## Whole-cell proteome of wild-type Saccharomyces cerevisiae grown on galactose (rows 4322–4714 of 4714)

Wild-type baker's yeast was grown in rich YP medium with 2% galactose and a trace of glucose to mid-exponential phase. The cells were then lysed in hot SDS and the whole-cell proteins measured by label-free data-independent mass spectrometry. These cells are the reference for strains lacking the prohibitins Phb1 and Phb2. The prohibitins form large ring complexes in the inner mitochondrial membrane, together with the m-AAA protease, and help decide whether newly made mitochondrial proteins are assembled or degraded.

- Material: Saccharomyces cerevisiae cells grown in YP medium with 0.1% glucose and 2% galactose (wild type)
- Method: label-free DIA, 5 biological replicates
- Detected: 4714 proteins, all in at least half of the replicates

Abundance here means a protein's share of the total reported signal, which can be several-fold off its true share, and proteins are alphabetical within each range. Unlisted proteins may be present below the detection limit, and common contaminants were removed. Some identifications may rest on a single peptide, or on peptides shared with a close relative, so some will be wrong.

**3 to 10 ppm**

| gene | accession |
| --- | --- |
| AAR2 | P32357 |
| AEP3 | Q12089 |
| AFI1 | Q99222 |
| ALG8 | P40351 |
| ANY1 | Q03687 |
| APC2 | Q12440 |
| APC4 | Q04601 |
| APL3 | P38065 |
| APM2 | P38700 |
| ARG80 | P07249 |
| ARO80 | Q04052 |
| ASF2 | P32448 |
| ATF1 | P40353 |
| ATG38 | Q05789 |
| ATR1 | P13090 |
| BDH2 | P39713 |
| BFA1 | P47113 |
| BOP2 | Q06150 |
| BUD8 | P41698 |
| BUD9 | P53226 |
| CCH1 | P50077 |
| CCW14 | O13547 |
| CCZ1 | P38273 |
| CDH1 | P53197 |
| CHL1 | P22516 |
| CIN4 | P39110 |
| CLB5 | P30283 |
| COS9 | P36034 |
| CPP1 | P38216 |
| CRC1 | Q12289 |
| CTA1 | P15202 |
| CTF19 | Q02732 |
| CUE4 | Q04201 |
| CWC23 | P52868 |
| DAD3 | P69850 |
| DAL3 | P32459 |
| DIG2 | Q03373 |
| DNA2 | P38859 |
| DPB11 | P47027 |
| EAF5 | P39995 |
| EAF6 | P47128 |
| ECM22 | Q05958 |
| ECM3 | Q99252 |
| EGO2 | Q3E830 |
| ERS1 | P17261 |
| ESC8 | Q08119 |
| FBP1 | P09201 |
| FIG4 | P42837 |
| FLP1 | P03870 |
| FLX1 | P40464 |
| FRK1 | Q03002 |
| FSH2 | Q05015 |
| GAC1 | P28006 |
| GDS1 | P41913 |
| GLG1 | P36143 |
| GLG2 | P47011 |
| GON7 | P46984 |
| GPI1 | P53306 |
| GPR1 | Q12361 |
| HAL1 | Q01766 |
| HAP1 | P0CE41 |
| HMI1 | Q12039 |
| HNM1 | P19807 |
| IMA1 | P53051 |
| IMA3/IMA4/IMA2 | P0CW40 |
| IML3 | P38265 |
| IMP1 | P28627 |
| INO2 | P26798 |
| INP1 | Q03694 |
| IRC15 | Q02733 |
| IST3 | P40565 |
| JJJ3 | P47138 |
| KAR1 | P11927 |
| KEL2 | P50090 |
| KIP2 | P28743 |
| KSH1 | Q8TGJ3 |
| KTR5 | P53966 |
| LCL3 | P53153 |
| LDB18 | Q07887 |
| LIF1 | P53150 |
| MAD3 | P47074 |
| MDM12 | Q92328 |
| MED6 | P38782 |
| MET32 | Q12041 |
| MFG1 | Q07684 |
| MGT1 | P26188 |
| MND2 | P40577 |
| MRL1 | Q06815 |
| MRS3 | P10566 |
| MRX6 | P48564 |
| MRX8 | Q05473 |
| MSB2 | P32334 |
| NBP1 | P52919 |
| NCW2 | Q05777 |
| NDD1 | Q08887 |
| NRT1 | Q08485 |
| NTG2 | Q08214 |
| NTO1 | Q12311 |
| OAZ1 | Q02803 |
| PAC11 | P40960 |
| PAC2 | P39937 |
| PET20 | Q99373 |
| PFA4 | Q12006 |
| PHO80 | P20052 |
| PIP2 | P52960 |
| PMD1 | P32634 |
| PML1 | Q07930 |
| PMS1 | P14242 |
| PPR1 | P07272 |
| PPT2 | Q12036 |
| PSY3 | Q12318 |
| PTH1 | P38876 |
| PTP2 | P29461 |
| PZF1 | P39933 |
| RAD54 | P32863 |
| RAD59 | Q12223 |
| RAD61 | Q99359 |
| RDR1 | Q08904 |
| RDS1 | P25611 |
| RDS2 | P19541 |
| RIM101 | P33400 |
| RNA15 | P25299 |
| ROG1 | P53118 |
| RRM3 | P38766 |
| RRN6 | P32786 |
| RTC4 | P53850 |
| RTR2 | Q12378 |
| RTS3 | P53289 |
| SAP4 | P53036 |
| SAS3 | P34218 |
| SIA1 | Q12212 |
| SKS1 | Q12505 |
| SLD3 | P53135 |
| SLI1 | P53304 |
| SLP1 | Q12232 |
| SLX5 | P32828 |
| SMP3 | Q04174 |
| SND1 | Q04007 |
| SNT2 | P53127 |
| SNT309 | Q06091 |
| SPT14 | P32363 |
| SPT21 | P35209 |
| SRB8 | P25648 |
| SRF1 | Q12516 |
| SSN8 | P47821 |
| STB4 | P50104 |
| STP1 | Q00947 |
| SWD3 | P38123 |
| SWE1 | P32944 |
| SWI5 | P08153 |
| TAD2 | P47058 |
| TAF9 | Q05027 |
| TBS1 | P38114 |
| TEL1 | P38110 |
| TPP1 | Q03796 |
| TRF5 | P48561 |
| TRK1 | P12685 |
| TY2B-F/TY2B-GR2 | P0CX63 |
| UBA3 | Q99344 |
| UBC12 | P52491 |
| UBP8 | P50102 |
| UBP9 | P39967 |
| UGA3 | P26370 |
| UPS2 | P35200 |
| URC2 | Q04411 |
| VPS51 | P36116 |
| VPS62 | P53285 |
| YBL081W | P38180 |
| YBR062C | P38239 |
| YDL199C | Q12407 |
| YDR090C | Q03193 |
| YDR179W-A | Q03983 |
| YDR306C | Q06640 |
| YIA6 | P40556 |
| YIH1 | P25637 |
| YIL002W-A | Q3E7Z5 |
| YJL016W | P47072 |
| YJL132W | P47014 |
| YJL163C | P46996 |
| YJL206C | P39529 |
| YJR039W | P47107 |
| YJR107C-A | P0CT86 |
| YLR173W | Q06247 |
| YLR177W | Q06251 |
| YLR281C | Q05863 |
| YML037C | Q03703 |
| YMR122W-A | Q3E842 |
| YNL095C | P53932 |
| YOL036W | Q08206 |
| YPL034W | Q03083 |
| YPL071C | Q02864 |
| YPR153W | Q06537 |
| YPT11 | P48559 |
| YPT35 | P38815 |
| YPT53 | P36019 |
| ZRT3 | P34240 |

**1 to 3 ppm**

| gene | protein id |
| --- | --- |
| ADK2 | P26364 |
| AIM33 | Q04516 |
| AKR2 | Q12013 |
| ARN1 | P38731 |
| ASR1 | Q06834 |
| ATG29 | Q12092 |
| ATG36 | P46983 |
| AVO2 | Q04749 |
| BAG7 | Q12128 |
| BDF2 | Q07442 |
| BIO4 | P53630 |
| BIT61 | P47041 |
| BUB1 | P41695 |
| BUD5 | P25300 |
| CDC43 | P18898 |
| CIN5 | P40917 |
| CLB2 | P24869 |
| CLB3 | P24870 |
| CNL1 | Q06333 |
| CSM2 | P40465 |
| CTF13 | P35203 |
| CTF3 | Q12748 |
| DAL2 | P25335 |
| DAL82 | P21705 |
| DBF4 | P32325 |
| DFG10 | P40526 |
| DLT1 | Q04216 |
| DOC1 | P53068 |
| DSE3 | Q08729 |
| DSF1/MAN2 | P0CX08 |
| DYN3 | Q04949 |
| ECM27 | P47144 |
| EDS1 | P38073 |
| EGT2 | P42835 |
| ERT1 | P38140 |
| ESC2 | Q06340 |
| ESL1 | P40456 |
| FAF1 | P40546 |
| FIT2 | Q08906 |
| FMP23 | P38231 |
| FRE3 | Q08905 |
| FRE5 | Q08908 |
| FRE8 | Q12209 |
| GAL4 | P04386 |
| GIC2 | Q06648 |
| GMC1 | Q04399 |
| GPX1 | P36014 |
| GSM1 | P42950 |
| GUD1 | Q07729 |
| HEL1 | P36113 |
| HTL1 | Q9URQ5 |
| HXT4/HXT6/HXT7 | P32467 |
| ILM1 | P47155 |
| IRC3 | Q06683 |
| ISU2 | Q12056 |
| IZH3 | Q07959 |
| JJJ2 | P46997 |
| KAR4 | P25583 |
| KAR9 | P32526 |
| KCH1 | P47114 |
| KEG1 | P43614 |
| KIP1 | P28742 |
| KRE29 | P40026 |
| KTD1 | P39548 |
| LDB16 | P25587 |
| LST7 | P53237 |
| MBB1 | P39534 |
| MFM1 | Q02783 |
| MLC2 | Q06580 |
| MRX7 | P53869 |
| MSG5 | P38590 |
| MXR2 | P25566 |
| NAT4 | Q04751 |
| NEJ1 | Q06148 |
| NEM1 | P38757 |
| NGK1 | Q06204 |
| NRG1 | Q03125 |
| NSL1 | Q12143 |
| NUP42 | P49686 |
| NUT2 | Q06213 |
| PET111 | P08468 |
| PET130 | P47065 |
| PFA3 | P42836 |
| PRY1 | P47032 |
| PRY3 | P47033 |
| PSR2 | Q07949 |
| RAD16 | P31244 |
| RAD34 | Q06665 |
| RAD55 | P38953 |
| RMD6 | P39975 |
| RPC11 | Q04307 |
| RPL40A/RPL40B | P0CH08 |
| RRN3 | P36070 |
| RRN7 | P40992 |
| RRT6 | P53117 |
| SAE2 | P46946 |
| SCS22 | Q6Q595 |
| SEO1 | P39709 |
| SGS1 | P35187 |
| SHG1 | P38337 |
| SLD7 | Q08457 |
| SLI15 | P38283 |
| SLX4 | Q12098 |
| SLX8 | P40072 |
| SME1 | Q12330 |
| SNO4/HSP33/HSP32 | Q04902 |
| SRB6 | P32570 |
| SRB7 | P47822 |
| SRD1 | P09007 |
| SUL2 | Q12325 |
| SUN4 | P53616 |
| TAX4 | P47030 |
| TDA7 | P53882 |
| TFB5 | Q3E7C1 |
| THI21 | Q08975 |
| TOP3 | P13099 |
| TPO2 | P53283 |
| TPO4 | Q12256 |
| TY1B-DR3 | Q99231 |
| UPC2 | Q12151 |
| VAB2 | P40003 |
| VAC17 | P25591 |
| VHS1 | Q03785 |
| VLD1 | P40570 |
| XBP1 | P40489 |
| YAH1 | Q12184 |
| YAP5 | P40574 |
| YBR126W-A | Q8TGU7 |
| YBR238C | P38330 |
| YCL049C | P25577 |
| YEH1 | Q07804 |
| YEN1 | P40028 |
| YER186C | P40101 |
| YGL176C | P46945 |
| YGR067C | P53243 |
| YHP1 | Q04116 |
| YHR131C | P38835 |
| YIG1 | Q08956 |
| YJL193W | P39542 |
| YJR085C | P47131 |
| YKL162C | P36052 |
| YNG1 | Q08465 |
| YNL234W | P53857 |
| YOL075C | Q08234 |
| YOR338W | Q99326 |
| YOR342C | Q12182 |
| YOR389W | Q08912 |
| YPS3 | Q12303 |
| YRF1-1/YRF1-5/YRF1-8/… | P0CX20 |

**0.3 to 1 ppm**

| symbol | protein id |
| --- | --- |
| AI3 | P03877 |
| ATG10 | Q07879 |
| BTT1 | P40314 |
| CCW12 | Q12127 |
| CLN1 | P20437 |
| CNN1 | P43618 |
| COS111 | P38308 |
| COX23 | P38824 |
| DIA2 | Q08496 |
| EAT1 | P53208 |
| ELA1 | P53861 |
| EXO1 | P39875 |
| HAP4 | P14064 |
| HUT1 | Q12520 |
| ITR2 | P30606 |
| MAL13 | P53338 |
| MID1 | P41821 |
| MMS4 | P38257 |
| MPC2/MPC3 | P38857 |
| NFI1 | Q12216 |
| NIP100 | P33420 |
| PEX27 | Q08580 |
| PEX28 | P38848 |
| PEX34 | P25584 |
| RAD57 | P25301 |
| RFU1 | Q08003 |
| RNR3 | P21672 |
| ROM1 | P53046 |
| RRI1 | Q12468 |
| RTG1 | P32607 |
| SDH8 | P38345 |
| SHU2 | P38957 |
| STB2 | P46679 |
| YDR461C-A | Q2V2P7 |
| YER158C | P40095 |
| YGK3 | Q12222 |
| YIL152W | P40455 |
| YKR045C | P36138 |
| YNR061C | P53747 |
| YPL068C | Q02749 |
| ZRG8 | P40021 |

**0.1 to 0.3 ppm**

| gene | accession |
| --- | --- |
| CUP1-1/CUP1-2 | P0CX80 |
| CUP9 | P41817 |
| NCA3 | P46955 |
| PSF3 | Q12146 |
| YHC3 | P47040 |

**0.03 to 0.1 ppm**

| gene | accession |
| --- | --- |
| PDR11 | P40550 |
| PLC1 | P32383 |